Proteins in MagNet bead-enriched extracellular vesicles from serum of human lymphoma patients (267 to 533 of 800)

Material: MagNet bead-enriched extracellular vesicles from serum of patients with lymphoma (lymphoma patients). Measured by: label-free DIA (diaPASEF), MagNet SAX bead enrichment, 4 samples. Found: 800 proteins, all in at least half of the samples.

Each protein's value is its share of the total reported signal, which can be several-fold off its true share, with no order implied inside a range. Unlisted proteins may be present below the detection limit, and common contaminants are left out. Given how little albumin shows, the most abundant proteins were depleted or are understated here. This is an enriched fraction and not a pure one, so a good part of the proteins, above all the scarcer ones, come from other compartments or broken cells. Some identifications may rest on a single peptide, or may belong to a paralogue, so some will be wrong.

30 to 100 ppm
ADAMTS13, A disintegrin and metalloproteinase with thrombospondin motifs 13: known location: secreted
ADAMTSL2, ADAMTS-like protein 2: known location: secreted
ADAMTSL4, ADAMTS-like protein 4: known location: secreted and extracellular space
ALCAM, CD166 antigen: known location: cell membrane and cell projection
ANGPT1, Angiopoietin-1: known location: secreted
ANGPTL3, Angiopoietin-related protein 3: known location: secreted and cell projection
APLP2, Amyloid beta precursor like protein 2: known location: cell membrane and nucleus
APMAP, Adipocyte plasma membrane-associated protein: known location: membrane
APOA5, Apolipoprotein A-V: known location: secreted and early endosome
APOBR, Apolipoprotein B receptor: known location: cell membrane
APOM, Apolipoprotein M: known location: secreted
B2M, Beta-2-microglobulin: known location: secreted and cell surface
BCHE, Cholinesterase: known location: secreted
BGN, Biglycan: known location: secreted and extracellular space
BPIFB1, BPI fold-containing family B member 1: known location: secreted
CADM1, Cell adhesion molecule 1: known location: cell membrane and synapse
CALR, Calreticulin: known location: endoplasmic reticulum and cytoplasm
CANX, Calnexin: known location: endoplasmic reticulum and mitochondrion
CAP1, Adenylyl cyclase-associated protein 1: known location: cell membrane
CD109, CD109 antigen: known location: cell membrane
CD93, Complement component C1q receptor: known location: cell membrane
CDH1, Cadherin-1: known location: cell junction and adherens junction
CDH5, Cadherin-5: known location: cell junction and adherens junction
CETP, Cholesteryl ester transfer protein: known location: secreted
CFD, Complement factor D: known location: secreted
CFHR3, Complement factor H-related protein 3: known location: secreted
CFHR4, Complement factor H-related protein 4: known location: secreted
CFHR5, Complement factor H-related protein 5: known location: secreted
CHST3, Carbohydrate sulfotransferase 3: known location: Golgi
CILP, Cartilage intermediate layer protein 1: known location: secreted and extracellular space
CKMT1A, Creatine kinase U-type, mitochondrial: known location: mitochondrion
CLEC11A, C-type lectin domain family 11 member A: known location: cytoplasm and secreted
CLEC3B, Tetranectin: known location: secreted
CLSTN1, Calsyntenin-1: known location: postsynaptic cell membrane and endoplasmic reticulum
CNDP1, Beta-Ala-His dipeptidase: known location: secreted
COG4, Conserved oligomeric Golgi complex subunit 4: known location: cytoplasm and cytosol
COL12A1, Collagen alpha-1(XII) chain: known location: secreted and extracellular space
COLEC10, Collectin-10: known location: secreted and Golgi
COLEC11, Collectin-11: known location: secreted
COMP, Cartilage oligomeric matrix protein: known location: secreted and extracellular space
CRTAC1, Cartilage acidic protein 1: known location: secreted and extracellular space
CSPG4, Chondroitin sulfate proteoglycan 4: known location: cell membrane and apical cell membrane
CST3, Cystatin-C: known location: secreted
CUTA, Protein CutA
DAG1, Dystroglycan 1: known location: secreted and extracellular space
DBH, Dopamine beta-hydroxylase: known location: cytoplasmic vesicle and secretory vesicle lumen
DCN, Decorin: known location: secreted and extracellular space
ECM2, Extracellular matrix protein 2: known location: secreted and extracellular space
EFEMP1, EGF-containing fibulin-like extracellular matrix protein 1: known location: secreted and extracellular space
F11, Coagulation factor XI: known location: secreted
FAM20A, Pseudokinase FAM20A: known location: secreted and Golgi
FBLN2, Fibulin-2: known location: secreted and extracellular space
FBLN5, Fibulin-5: known location: secreted and extracellular space
FCGBP, IgGFc-binding protein: known location: secreted
FCGR3A, Low affinity immunoglobulin gamma Fc region receptor III-A: known location: cell membrane and secreted
FCGR3B, Low affinity immunoglobulin gamma Fc region receptor III-B: known location: cell membrane and secreted
FERMT3, Fermitin family homolog 3: known location: cell projection and podosome
FETUB, Fetuin-B: known location: secreted
FLNA, Filamin-A: known location: cytoplasm and cell cortex
FSTL1, Follistatin-related protein 1: known location: secreted
GANAB, Neutral alpha-glucosidase AB: known location: endoplasmic reticulum and Golgi
GAPDH, Glyceraldehyde-3-phosphate dehydrogenase: known location: cytoplasm and cytosol
GNAI2, Guanine nucleotide-binding protein G(i) subunit alpha-2: known location: cytoplasm and cytoskeleton
GNPTG, N-acetylglucosamine-1-phosphotransferase subunit gamma: known location: secreted and Golgi
GP1BB, Platelet glycoprotein Ib beta chain: known location: membrane
GP5, Platelet glycoprotein V: known location: membrane
GPNMB, Transmembrane glycoprotein NMB: known location: cell membrane and melanosome membrane
H2BC12/H2BC12L/H2BC5/…, Histone H2B type 1-K: known location: nucleus and chromosome
H3C1/H3-3A/H3C15, Histone H3.1: known location: nucleus and chromosome
HBD, Hemoglobin subunit delta
HEG1, Protein HEG homolog 1: known location: cell membrane and cell junction
HPSE, Heparanase: known location: lysosome and secreted
HSP90AB1, Heat shock protein HSP 90-beta: known location: cytoplasm and melanosome
HYAL1, Hyaluronidase-1: known location: secreted and lysosome
HYOU1, Hypoxia up-regulated protein 1: known location: endoplasmic reticulum
IGF2, Insulin-like growth factor 2: known location: secreted
IGFBP3, Insulin-like growth factor-binding protein 3: known location: secreted and nucleus
IGHV1-2, Immunoglobulin heavy variable 1-2: known location: secreted and cell membrane
IGHV1-24, Immunoglobulin heavy variable 1-24: known location: secreted and cell membrane
IGHV1-46, Immunoglobulin heavy variable 1-46: known location: secreted and cell membrane
IGHV1-58, Immunoglobulin heavy variable 1-58: known location: secreted and cell membrane
IGHV1-69, Immunoglobulin heavy variable 1-69: known location: secreted and cell membrane
IGHV1-8, Immunoglobulin heavy variable 1-8: known location: secreted and cell membrane
IGHV3-35, Probable non-functional immunoglobulin heavy variable 3-35: known location: secreted and cell membrane
IGHV3-38-3, Probable non-functional immunoglobulin heavy variable 3-38-3: known location: secreted and cell membrane
IGHV3-64, Immunoglobulin heavy variable 3-64: known location: secreted and cell membrane
IGHV3-72, Immunoglobulin heavy variable 3-72: known location: secreted and cell membrane
IGHV3-9, Immunoglobulin heavy variable 3-9: known location: secreted and cell membrane
IGHV4-28, Immunoglobulin heavy variable 4-28: known location: secreted and cell membrane
IGHV6-1, Immunoglobulin heavy variable 6-1: known location: secreted and cell membrane
IGKV1-17, Immunoglobulin kappa variable 1-17: known location: secreted and cell membrane
IGKV1-27, Immunoglobulin kappa variable 1-27: known location: secreted and cell membrane
IGKV1-37/IGKV1D-37, Probable non-functional immunoglobulinn kappa variable 1-37: known location: secreted and cell membrane
IGKV1D-8, Immunoglobulin kappa variable 1D-8: known location: secreted and cell membrane
IGKV2-24, Immunoglobulin kappa variable 2-24: known location: secreted and cell membrane
IGKV2-30, Immunoglobulin kappa variable 2-30: known location: secreted and cell membrane
IGKV2-40/IGKV2D-40, Immunoglobulin kappa variable 2-40: known location: secreted and cell membrane
IGKV3D-20, Immunoglobulin kappa variable 3D-20: known location: secreted and cell membrane
IGKV6D-21, Immunoglobulin kappa variable 6D-21: known location: secreted and cell membrane
IGLC7, Immunoglobulin lambda constant 7: known location: secreted and cell membrane
IGLV1-40, Immunoglobulin lambda variable 1-40: known location: secreted and cell membrane
IGLV2-11, Immunoglobulin lambda variable 2-11: known location: secreted and cell membrane
IGLV3-12, Immunoglobulin lambda variable 3-12: known location: secreted and cell membrane
IGLV4-60, Immunoglobulin lambda variable 4-60: known location: secreted and cell membrane
IGLV4-69, Immunoglobulin lambda variable 4-69: known location: secreted and cell membrane
IGLV5-39, Immunoglobulin lambda variable 5-39: known location: secreted and cell membrane
IGLV6-57, Immunoglobulin lambda variable 6-57: known location: secreted and cell membrane
IGLV7-46, Immunoglobulin lambda variable 7-46: known location: secreted and cell membrane
ILF2, Interleukin enhancer-binding factor 2: known location: nucleus and nucleolus
INHBC, Inhibin beta C chain: known location: secreted
INHBE, Inhibin beta E chain: known location: secreted
ITGA2B, Integrin alpha-IIb: known location: membrane
ITGB3, Integrin beta-3: known location: cell membrane and cell projection
KRTDAP, Keratinocyte differentiation-associated protein: known location: secreted
L1CAM, Neural cell adhesion molecule L1: known location: cell membrane and cell projection
LAMA2, Laminin subunit alpha-2: known location: secreted and extracellular space
LAMB1, Laminin subunit beta-1: known location: secreted and extracellular space
LAMC1, Laminin subunit gamma-1: known location: secreted and extracellular space
LCP1, Plastin-2: known location: cytoplasm and cytoskeleton
LINC02694, Putative uncharacterized protein encoded by LINC02694
LPA, Apolipoprotein(a)
LRP1, Prolow-density lipoprotein receptor-related protein 1: known location: cell membrane and membrane
MADCAM1, Mucosal addressin cell adhesion molecule 1: known location: membrane
MAN1A1, Mannosyl-oligosaccharide 1,2-alpha-mannosidase IA: known location: Golgi
MAN2A1, Alpha-mannosidase 2: known location: Golgi
MBL2, Mannose-binding protein C: known location: secreted
MCAM, Cell surface glycoprotein MUC18: known location: membrane
MIA3, Transport and Golgi organization protein 1 homolog: known location: endoplasmic reticulum
MMP19, Matrix metalloproteinase-19: known location: secreted and extracellular space
MMP9, Matrix metalloproteinase-9: known location: secreted and extracellular space
MMRN2, Multimerin-2: known location: secreted and extracellular space
MST1, Hepatocyte growth factor-like protein: known location: secreted
NEO1, Neogenin: known location: cell membrane
OAF, Out at first protein homolog
OIT3, Oncoprotein-induced transcript 3 protein: known location: nucleus
OMD, Osteomodulin: known location: secreted and extracellular space
P0DOX3, Immunoglobulin delta heavy chain: known location: secreted and cell membrane
PAM, Peptidyl-glycine alpha-amidating monooxygenase: known location: cytoplasmic vesicle and secretory vesicle membrane
PAPLN, Papilin: known location: secreted
PCMT1, Protein-L-isoaspartate(D-aspartate) O-methyltransferase: known location: cytoplasm and cytosol
PCOLCE, Procollagen C-endopeptidase enhancer 1: known location: secreted
PCSK6, Proprotein convertase subtilisin/kexin type 6: known location: secreted and endoplasmic reticulum
PCYOX1, Prenylcysteine oxidase 1: known location: lysosome
PDGFRB, Platelet-derived growth factor receptor beta: known location: cell membrane and cytoplasmic vesicle
PDIA3, Protein disulfide-isomerase A3: known location: endoplasmic reticulum and melanosome
PDIA6, Protein disulfide-isomerase A6: known location: endoplasmic reticulum and cell membrane
PF4V1, Platelet factor 4 variant: known location: secreted
PFN1, Profilin-1: known location: cytoplasm and cytoskeleton
PGRMC1, Membrane-associated progesterone receptor component 1: known location: microsome membrane and smooth endoplasmic reticulum membrane
PLA2G12B, Group XIIB secretory phospholipase A2-like protein: known location: secreted
PLXDC1, Plexin domain-containing protein 1: known location: secreted and cell membrane
PLXNB1, Plexin-B1: known location: cell membrane and secreted
PMEL, Melanocyte protein PMEL: known location: endoplasmic reticulum and Golgi
PODXL, Podocalyxin: known location: apical cell membrane and cell projection
PON3, Serum paraoxonase/lactonase 3: known location: secreted and extracellular space
POSTN, Periostin: known location: Golgi and secreted
PPIB, Peptidyl-prolyl cis-trans isomerase B: known location: virion and endoplasmic reticulum
PRG2, Bone marrow proteoglycan: known location: secreted and cytoplasmic vesicle
PSMA1, Proteasome subunit alpha type-1: known location: cytoplasm and nucleus
PSMA2, Proteasome subunit alpha type-2: known location: cytoplasm and nucleus
PSMA4, Proteasome subunit alpha type-4: known location: cytoplasm and nucleus
PSMA6, Proteasome subunit alpha type-6: known location: cytoplasm and nucleus
PSMA7, Proteasome subunit alpha type-7: known location: cytoplasm and nucleus
PSMB1, Proteasome subunit beta type-1: known location: cytoplasm and nucleus
PSMB2, Proteasome subunit beta type-2: known location: cytoplasm and nucleus
PSMB3, Proteasome subunit beta type-3: known location: cytoplasm and nucleus
PTX3, Pentraxin-related protein PTX3: known location: secreted
RAC2, Ras-related C3 botulinum toxin substrate 2: known location: cytoplasm
RAP1B, Ras-related protein Rap-1b: known location: cell membrane and cytoplasm
S100A8, Protein S100-A8: known location: secreted and cytoplasm
S100A9, Protein S100-A9: known location: secreted and cytoplasm
SERPINA11, Serpin A11: known location: secreted
SERPINA5, Plasma serine protease inhibitor: known location: secreted and extracellular space
SERPINA7, Thyroxine-binding globulin: known location: secreted
SERPINE1, Plasminogen activator inhibitor 1: known location: secreted
SEZ6L2, Seizure 6-like protein 2: known location: cell membrane and endoplasmic reticulum
SKOR2, SKI family transcriptional corepressor 2: known location: nucleus and cytoplasm
SUSD5, Sushi domain-containing protein 5: known location: membrane
SVEP1, Sushi, von Willebrand factor type A, EGF and pentraxin domain-containing protein 1: known location: secreted and nucleus
TFPI, Tissue factor pathway inhibitor: known location: secreted and microsome membrane
TFRC, Transferrin receptor protein 1: known location: cell membrane and melanosome
TGFB1, Transforming growth factor beta-1 proprotein: known location: secreted and extracellular space
TGOLN2, Trans-Golgi network integral membrane protein 2: known location: cell membrane and Golgi
TLN1, Talin-1: known location: cell projection and ruffle membrane
TMC8, Transmembrane channel-like protein 8: known location: endoplasmic reticulum and Golgi
TMSB4X, Thymosin beta-4: known location: cytoplasm and cytoskeleton
TSKU, Tsukushi: known location: secreted
TUBA1B, Tubulin alpha-1B chain: known location: cytoplasm and cytoskeleton
TUBB, Tubulin beta chain: known location: cytoplasm and cytoskeleton
TUBB4B, Tubulin beta-4B chain: known location: cytoplasm and cytoskeleton
UBB/UBC/RPS27A/…, Polyubiquitin-B: known location: cytoplasm and nucleus
VASN, Vasorin: known location: membrane and secreted
XYLT2, Xylosyltransferase 2: known location: Golgi and secreted
YWHAE, 14-3-3 protein epsilon: known location: nucleus and cytoplasm
YWHAG, 14-3-3 protein gamma: known location: cytoplasm and cytosol
YWHAZ, 14-3-3 protein zeta/delta: known location: cytoplasm and melanosome
ZNF475, Zinc finger protein 475

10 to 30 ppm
ABI3BP, Target of Nesh-SH3: known location: secreted
ACTN1, Alpha-actinin-1: known location: cytoplasm and cytoskeleton
AKAP12, A-kinase anchor protein 12: known location: cytoplasm and cell cortex
ALDOB, Fructose-bisphosphate aldolase B: known location: cytoplasm and cytosol
ANGPTL6, Angiopoietin-related protein 6: known location: secreted
ANPEP, Aminopeptidase N: known location: cell membrane
ANTXR2, Anthrax toxin receptor 2: known location: cell membrane and endoplasmic reticulum
APLP1, Amyloid beta precursor like protein 1: known location: cell membrane and cytoplasm
ASPH, Aspartyl/asparaginyl beta-hydroxylase: known location: endoplasmic reticulum and sarcoplasmic reticulum membrane
AXL, Tyrosine-protein kinase receptor UFO: known location: cell membrane
AZU1, Azurocidin: known location: cytoplasmic granule membrane
BMP1, Bone morphogenetic protein 1: known location: Golgi and secreted
CD99, CD99 antigen: known location: membrane
CHST15, Carbohydrate sulfotransferase 15: known location: Golgi
CLIC1, Chloride intracellular channel protein 1: known location: nucleus and cytoplasm
CRISP3, Cysteine-rich secretory protein 3: known location: secreted
CTSB, Cathepsin B: known location: lysosome and melanosome
CTSS, Cathepsin S: known location: lysosome and secreted
CTSW, Cathepsin W: known location: endoplasmic reticulum
DPEP2, Dipeptidase 2: known location: membrane
ENPP2, Autotaxin: known location: secreted
ENTPD5, Nucleoside diphosphate phosphatase ENTPD5: known location: endoplasmic reticulum and secreted
FCAMR, High affinity immunoglobulin alpha and immunoglobulin mu Fc receptor: known location: cell membrane
FMOD, Fibromodulin: known location: secreted and extracellular space
GGH, Gamma-glutamyl hydrolase: known location: secreted and extracellular space
GOLM2, Protein GOLM2: known location: membrane
HEXA, Beta-hexosaminidase subunit alpha: known location: lysosome
ICAM1, Intercellular adhesion molecule 1: known location: membrane
ICAM3, Intercellular adhesion molecule 3: known location: membrane
ICOSLG, ICOS ligand: known location: cell membrane
IGFBP2, Insulin-like growth factor-binding protein 2: known location: secreted
IGFBP6, Insulin-like growth factor-binding protein 6: known location: secreted
IGHV3-23, Immunoglobulin heavy variable 3-23: known location: secreted and cell membrane
IGHV4-38-2, Immunoglobulin heavy variable 4-38-2: known location: secreted and cell membrane
IGKV1D-13/IGKV1-13, Immunoglobulin kappa variable 1D-13: known location: secreted and cell membrane
IGLV2-14, Immunoglobulin lambda variable 2-14: known location: secreted and cell membrane
ISLR, Immunoglobulin superfamily containing leucine-rich repeat protein: known location: secreted
ITLN1, Intelectin-1: known location: cell membrane and secreted
LYVE1, Lymphatic vessel endothelial hyaluronic acid receptor 1: known location: cell membrane
MANSC1, MANSC domain-containing protein 1: known location: membrane
MFAP5, Microfibrillar-associated protein 5: known location: secreted and extracellular space
MPO, Myeloperoxidase: known location: lysosome
MSN, Moesin: known location: cell membrane and cytoplasm
MYH9, Myosin-9: known location: cytoplasm and cytoskeleton
NRCAM, Neuronal cell adhesion molecule: known location: cell membrane and cell projection
NTS, Neurotensin/neuromedin N: known location: secreted and cytoplasmic vesicle
PEBP4, Phosphatidylethanolamine-binding protein 4: known location: secreted
PEPD, Xaa-Pro dipeptidase
PIGR, Polymeric immunoglobulin receptor: known location: cell membrane and secreted
PLIN1, Perilipin-1: known location: endoplasmic reticulum and lipid droplet
PRDX2, Peroxiredoxin-2: known location: cytoplasm
PRR4, Proline-rich protein 4: known location: secreted
PRTN3, Myeloblastin: known location: cytoplasmic granule and secreted
PSMA3, Proteasome subunit alpha type-3: known location: cytoplasm and nucleus
PSMA5, Proteasome subunit alpha type-5: known location: cytoplasm and nucleus
PTPRF, Receptor-type tyrosine-protein phosphatase F: known location: membrane
PTPRZ1, Receptor-type tyrosine-protein phosphatase zeta: known location: cell membrane and secreted
RSU1, Ras suppressor protein 1
S100A4, Protein S100-A4: known location: secreted and nucleus
SDF4, 45 kDa calcium-binding protein: known location: Golgi and cytoplasm
SNED1, Sushi, nidogen and EGF-like domain-containing protein 1: known location: secreted and extracellular space
SPN, Leukosialin: known location: membrane and cell projection
ST8SIA4, CMP-N-acetylneuraminate-poly-alpha-2,8-sialyltransferase: known location: Golgi and secreted
STOM, Stomatin: known location: cell membrane and cytoplasm
TPST2, Protein-tyrosine sulfotransferase 2: known location: Golgi
TWSG1, Twisted gastrulation protein homolog 1: known location: secreted
VCL, Vinculin: known location: cell membrane and cell junction
VEGFC, Vascular endothelial growth factor C: known location: secreted
VNN1, Pantetheinase: known location: cell membrane
YWHAB, 14-3-3 protein beta/alpha: known location: cytoplasm and melanosome